## Uncharacterized protein (PF3D7_0609300), Plasmodium falciparum

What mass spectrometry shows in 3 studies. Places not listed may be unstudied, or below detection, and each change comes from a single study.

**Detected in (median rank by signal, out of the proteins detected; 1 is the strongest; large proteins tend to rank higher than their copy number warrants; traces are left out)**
• gametocytes | rank 2600 of 4300 (1 study)
• asexual blood stage (Plasmodium falciparum with Homo sapiens) | rank 3200 of 5900 (1 study)
• cultured cells | rank 2700 of 4200 (1 study)

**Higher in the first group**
• GID2 knockout vs wild type, in Plasmodium falciparum parasites in cultured human red blood cells, whole cell lysate: 1.8x (n=5)

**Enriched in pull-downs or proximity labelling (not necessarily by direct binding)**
• rapalog vs no rapalog (N-terminal miniTurbo), in streptavidin pull-downs from asynchronous blood-stage Plasmodium falciparum parasites with endogenously tagged AP4 mu subunit and N-terminally fused miniTurbo: 2.7x (n=2)